Anti-FLAG pull-downs of FLAG-AK2 versus empty vector from human 293 cells after in-cell SDA crosslinking [1-161 of 322]

Human 293 cells were transfected with N-terminally FLAG-tagged adenylate kinase 2 (AK2) or an empty vector. Both were treated in the living cells with SDA, a membrane-permeable crosslinker that reacts with amines at one end and carries a diazirine at the other, which on UV light forms a reactive carbene that bonds to nearby molecules, before anti-FLAG pull-down. AK2 sits in the mitochondrial intermembrane space, where it converts ATP and AMP into two ADP and so helps balance adenine nucleotides. Crosslinking in cells is meant to preserve weak or transient partners that would otherwise be washed off the beads.

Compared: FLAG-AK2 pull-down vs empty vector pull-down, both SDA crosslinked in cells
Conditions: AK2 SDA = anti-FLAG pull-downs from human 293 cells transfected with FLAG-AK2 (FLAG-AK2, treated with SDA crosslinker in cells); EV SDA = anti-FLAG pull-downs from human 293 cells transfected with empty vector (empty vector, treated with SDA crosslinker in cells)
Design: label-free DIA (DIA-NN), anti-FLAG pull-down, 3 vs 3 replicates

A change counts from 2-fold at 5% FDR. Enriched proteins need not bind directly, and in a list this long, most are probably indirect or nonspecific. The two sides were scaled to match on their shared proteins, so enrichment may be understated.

Of 3896 proteins compared, 322 were enriched.

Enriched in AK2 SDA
{"gene": "HTRA2", "factor": "86-fold", "same direction in": "3/3"}
{"gene": "AIFM1", "factor": "76-fold", "same direction in": "3/3"}
{"gene": "PARD3", "factor": "23-fold", "same direction in": "3/3"}
{"gene": "GHITM", "factor": "22-fold", "same direction in": "2/2"}
{"gene": "MT-CO2", "factor": "20-fold", "same direction in": "3/3"}
{"gene": "CWC15", "factor": "17-fold", "same direction in": "2/2"}
{"gene": "CKMT1A", "factor": "17-fold", "same direction in": "3/3"}
{"gene": "GORASP2", "factor": "15-fold", "same direction in": "3/3"}
{"gene": "ENDOG", "factor": "15-fold", "same direction in": "3/3"}
{"gene": "PHB1", "factor": "13-fold", "same direction in": "3/3"}
{"gene": "PHB2", "factor": "12-fold", "same direction in": "3/3"}
{"gene": "COX7A2", "factor": "12-fold", "same direction in": "3/3"}
{"gene": "TIMM13", "factor": "11-fold", "same direction in": "3/3"}
{"gene": "HSPA1A/HSPA1B", "factor": "11-fold", "same direction in": "3/3"}
{"gene": "TIMM8B", "factor": "10-fold", "same direction in": "3/3"}
{"gene": "COX4I1", "factor": "9.5-fold", "same direction in": "3/3"}
{"gene": "MIF", "factor": "8.9-fold", "same direction in": "3/3"}
{"gene": "MIX23", "factor": "8.8-fold", "same direction in": "3/3"}
{"gene": "HSPA2", "factor": "8.8-fold", "same direction in": "3/3"}
{"gene": "COA6", "factor": "8.7-fold", "same direction in": "3/3"}
{"gene": "HSPA8", "factor": "8.4-fold", "same direction in": "3/3"}
{"gene": "TIMM8A", "factor": "8.1-fold", "same direction in": "3/3"}
{"gene": "BLOC1S1", "factor": "7.2-fold", "same direction in": "3/3"}
{"gene": "FAM136A", "factor": "7-fold", "same direction in": "3/3"}
{"gene": "ADCY9", "factor": "6.7-fold", "same direction in": "3/3"}
{"gene": "CLPB", "factor": "6.6-fold", "same direction in": "3/3"}
{"gene": "DIABLO", "factor": "6.3-fold", "same direction in": "3/3"}
{"gene": "SNRPB2", "factor": "5.9-fold", "same direction in": "2/2"}
{"gene": "COX5B", "factor": "5.9-fold", "same direction in": "3/3"}
{"gene": "TYMP", "factor": "5.7-fold", "same direction in": "2/2"}
{"gene": "ENDOV", "factor": "5.7-fold", "same direction in": "3/3"}
{"gene": "HSPA6", "factor": "5.5-fold", "same direction in": "3/3"}
{"gene": "CHCHD2", "factor": "5.5-fold", "same direction in": "3/3"}
{"gene": "GFER", "factor": "5.5-fold", "same direction in": "3/3"}
{"gene": "DIPK2A", "factor": "5.3-fold", "same direction in": "3/3"}
{"gene": "ENO3", "factor": "5-fold", "same direction in": "3/3"}
{"gene": "PGAM5", "factor": "4.8-fold", "same direction in": "3/3"}
{"gene": "COA7", "factor": "4.7-fold", "same direction in": "3/3"}
{"gene": "TBC1D1", "factor": "4.5-fold", "same direction in": "2/2"}
{"gene": "TMEM131", "factor": "4.3-fold", "same direction in": "3/3"}
{"gene": "MPDZ", "factor": "4.3-fold", "same direction in": "3/3"}
{"gene": "ZNF277", "factor": "4.2-fold", "same direction in": "2/2"}
{"gene": "HSPA4", "factor": "4.2-fold", "same direction in": "3/3"}
{"gene": "OCIAD1", "factor": "4.1-fold", "same direction in": "3/3"}
{"gene": "LDHA", "factor": "4.1-fold", "same direction in": "3/3"}
{"gene": "CYC1", "factor": "4.1-fold", "same direction in": "3/3"}
{"gene": "RPS23", "factor": "4-fold", "same direction in": "3/3"}
{"gene": "CLTC", "factor": "3.9-fold", "same direction in": "3/3"}
{"gene": "UQCRFS1", "factor": "3.9-fold", "same direction in": "3/3"}
{"gene": "FABP5", "factor": "3.8-fold", "same direction in": "3/3"}
{"gene": "ST13", "factor": "3.8-fold", "same direction in": "3/3"}
{"gene": "CYCS", "factor": "3.8-fold", "same direction in": "3/3"}
{"gene": "CBR1", "factor": "3.7-fold", "same direction in": "3/3"}
{"gene": "GRAMD1A", "factor": "3.7-fold", "same direction in": "3/3"}
{"gene": "HAX1", "factor": "3.7-fold", "same direction in": "3/3"}
{"gene": "MSN", "factor": "3.7-fold", "same direction in": "3/3"}
{"gene": "YME1L1", "factor": "3.7-fold", "same direction in": "3/3"}
{"gene": "TXNDC17", "factor": "3.6-fold", "same direction in": "3/3"}
{"gene": "AKR1A1", "factor": "3.5-fold", "same direction in": "3/3"}
{"gene": "PALS1", "factor": "3.5-fold", "same direction in": "3/3"}
{"gene": "HINT1", "factor": "3.5-fold", "same direction in": "3/3"}
{"gene": "LDHB", "factor": "3.5-fold", "same direction in": "3/3"}
{"gene": "GAPDH", "factor": "3.5-fold", "same direction in": "3/3"}
{"gene": "HSPA9", "factor": "3.5-fold", "same direction in": "3/3"}
{"gene": "JPT1", "factor": "3.4-fold", "same direction in": "3/3"}
{"gene": "DPH5", "factor": "3.4-fold", "same direction in": "2/2"}
{"gene": "STIP1", "factor": "3.3-fold", "same direction in": "3/3"}
{"gene": "DPP9", "factor": "3.3-fold", "same direction in": "3/3"}
{"gene": "ANXA6", "factor": "3.3-fold", "same direction in": "3/3"}
{"gene": "MYG1", "factor": "3.3-fold", "same direction in": "3/3"}
{"gene": "HSPA1L", "factor": "3.2-fold", "same direction in": "3/3"}
{"gene": "PAFAH1B3", "factor": "3.2-fold", "same direction in": "3/3"}
{"gene": "UQCRC2", "factor": "3.2-fold", "same direction in": "3/3"}
{"gene": "NDUFA12", "factor": "3.2-fold", "same direction in": "3/3"}
{"gene": "NUDT16L1", "factor": "3.2-fold", "same direction in": "3/3"}
{"gene": "SAMM50", "factor": "3.2-fold", "same direction in": "3/3"}
{"gene": "ENO1", "factor": "3.1-fold", "same direction in": "3/3"}
{"gene": "GPI", "factor": "3.1-fold", "same direction in": "3/3"}
{"gene": "SUMO2", "factor": "3.1-fold", "same direction in": "3/3"}
{"gene": "UBE2N", "factor": "3.1-fold", "same direction in": "3/3"}
{"gene": "BDH2", "factor": "3.1-fold", "same direction in": "3/3"}
{"gene": "PFN1", "factor": "3.1-fold", "same direction in": "3/3"}
{"gene": "ACP6", "factor": "3.1-fold", "same direction in": "3/3"}
{"gene": "CCDC51", "factor": "3-fold", "same direction in": "3/3"}
{"gene": "PPIA", "factor": "3-fold", "same direction in": "3/3"}
{"gene": "NIF3L1", "factor": "3-fold", "same direction in": "2/2"}
{"gene": "PGP", "factor": "3-fold", "same direction in": "3/3"}
{"gene": "PTGES2", "factor": "3-fold", "same direction in": "3/3"}
{"gene": "OPA1", "factor": "3-fold", "same direction in": "3/3"}
{"gene": "CPOX", "factor": "3-fold", "same direction in": "3/3"}
{"gene": "LRRC57", "factor": "3-fold", "same direction in": "3/3"}
{"gene": "SARS1", "factor": "3-fold", "same direction in": "3/3"}
{"gene": "SHPK", "factor": "3-fold", "same direction in": "3/3"}
{"gene": "SRP14", "factor": "3-fold", "same direction in": "3/3"}
{"gene": "PHGDH", "factor": "3-fold", "same direction in": "3/3"}
{"gene": "YARS1", "factor": "3-fold", "same direction in": "3/3"}
{"gene": "CKB", "factor": "3-fold", "same direction in": "3/3"}
{"gene": "ALDOA", "factor": "3-fold", "same direction in": "3/3"}
{"gene": "UQCRB", "factor": "3-fold", "same direction in": "3/3"}
{"gene": "FKBP4", "factor": "2.9-fold", "same direction in": "3/3"}
{"gene": "UQCRC1", "factor": "2.9-fold", "same direction in": "3/3"}
{"gene": "SFXN1", "factor": "2.9-fold", "same direction in": "3/3"}
{"gene": "SRP9", "factor": "2.9-fold", "same direction in": "3/3"}
{"gene": "PSMB4", "factor": "2.9-fold", "same direction in": "3/3"}
{"gene": "TOMM34", "factor": "2.9-fold", "same direction in": "3/3"}
{"gene": "RPL30", "factor": "2.9-fold", "same direction in": "3/3"}
{"gene": "PPID", "factor": "2.9-fold", "same direction in": "3/3"}
{"gene": "UBE2K", "factor": "2.9-fold", "same direction in": "3/3"}
{"gene": "EEF1A2", "factor": "2.9-fold", "same direction in": "3/3"}
{"gene": "SGTA", "factor": "2.9-fold", "same direction in": "3/3"}
{"gene": "EZR", "factor": "2.9-fold", "same direction in": "3/3"}
{"gene": "PGAM1", "factor": "2.9-fold", "same direction in": "3/3"}
{"gene": "ANXA5", "factor": "2.9-fold", "same direction in": "3/3"}
{"gene": "PIR", "factor": "2.8-fold", "same direction in": "3/3"}
{"gene": "TOMM22", "factor": "2.8-fold", "same direction in": "2/2"}
{"gene": "TALDO1", "factor": "2.8-fold", "same direction in": "3/3"}
{"gene": "SMS", "factor": "2.8-fold", "same direction in": "2/2"}
{"gene": "FN3KRP", "factor": "2.8-fold", "same direction in": "3/3"}
{"gene": "KIDINS220", "factor": "2.8-fold", "same direction in": "3/3"}
{"gene": "TOMM70", "factor": "2.8-fold", "same direction in": "3/3"}
{"gene": "PMVK", "factor": "2.8-fold", "same direction in": "3/3"}
{"gene": "ATIC", "factor": "2.8-fold", "same direction in": "3/3"}
{"gene": "HSP90AB4P", "factor": "2.8-fold", "same direction in": "3/3"}
{"gene": "NLE1", "factor": "2.8-fold", "same direction in": "3/3"}
{"gene": "GGPS1", "factor": "2.8-fold", "same direction in": "3/3"}
{"gene": "SLC25A6", "factor": "2.8-fold", "same direction in": "3/3"}
{"gene": "CCT4", "factor": "2.7-fold", "same direction in": "3/3"}
{"gene": "SCO1", "factor": "2.7-fold", "same direction in": "3/3"}
{"gene": "UGP2", "factor": "2.7-fold", "same direction in": "3/3"}
{"gene": "DDT", "factor": "2.7-fold", "same direction in": "3/3"}
{"gene": "TPI1", "factor": "2.7-fold", "same direction in": "3/3"}
{"gene": "LTA4H", "factor": "2.7-fold", "same direction in": "3/3"}
{"gene": "UBE2M", "factor": "2.7-fold", "same direction in": "3/3"}
{"gene": "SLC25A13", "factor": "2.7-fold", "same direction in": "3/3"}
{"gene": "GPX4", "factor": "2.7-fold", "same direction in": "3/3"}
{"gene": "PGK1", "factor": "2.7-fold", "same direction in": "3/3"}
{"gene": "MRTO4", "factor": "2.7-fold", "same direction in": "3/3"}
{"gene": "SMAP1", "factor": "2.7-fold", "same direction in": "3/3"}
{"gene": "ACAD9", "factor": "2.7-fold", "same direction in": "3/3"}
{"gene": "WDR59", "factor": "2.7-fold", "same direction in": "3/3"}
{"gene": "HMBS", "factor": "2.7-fold", "same direction in": "3/3"}
{"gene": "ILK", "factor": "2.7-fold", "same direction in": "2/2"}
{"gene": "ACTR1B", "factor": "2.7-fold", "same direction in": "3/3"}
{"gene": "GSTP1", "factor": "2.6-fold", "same direction in": "3/3"}
{"gene": "TCEA1", "factor": "2.6-fold", "same direction in": "3/3"}
{"gene": "CTH", "factor": "2.6-fold", "same direction in": "3/3"}
{"gene": "PSAT1", "factor": "2.6-fold", "same direction in": "3/3"}
{"gene": "PIN4", "factor": "2.6-fold", "same direction in": "3/3"}
{"gene": "NUDC", "factor": "2.6-fold", "same direction in": "3/3"}
{"gene": "CDK4", "factor": "2.6-fold", "same direction in": "3/3"}
{"gene": "PICALM", "factor": "2.6-fold", "same direction in": "3/3"}
{"gene": "UAP1", "factor": "2.6-fold", "same direction in": "3/3"}
{"gene": "HSP90AA1", "factor": "2.6-fold", "same direction in": "3/3"}
{"gene": "NXN", "factor": "2.6-fold", "same direction in": "3/3"}
{"gene": "XPNPEP1", "factor": "2.6-fold", "same direction in": "3/3"}
{"gene": "PSPH", "factor": "2.6-fold", "same direction in": "3/3"}
{"gene": "FKBP1A", "factor": "2.6-fold", "same direction in": "3/3"}
{"gene": "ATAD3B", "factor": "2.6-fold", "same direction in": "3/3"}
{"gene": "AKR1B1", "factor": "2.5-fold", "same direction in": "3/3"}

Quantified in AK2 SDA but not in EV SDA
{"gene": "IFI16", "replicates detected": "3/3"}
{"gene": "CDK13", "replicates detected": "3/3"}

Many of the strongest enrichments are intermembrane-space proteins, the compartment AK2 occupies: HTRA2, AIFM1, endonuclease G, DIABLO, the small TIM chaperones TIMM8A, TIMM8B and TIMM13, COA6 and MIX23, along with the prohibitins and cytochrome c oxidase subunits of the inner membrane. HSP70-family chaperones such as HSPA1A/B and HSPA8 often co-purify with overexpressed tagged proteins. Crosslinking captures close neighbours as well as direct binders, so enrichment here does not by itself show a direct contact.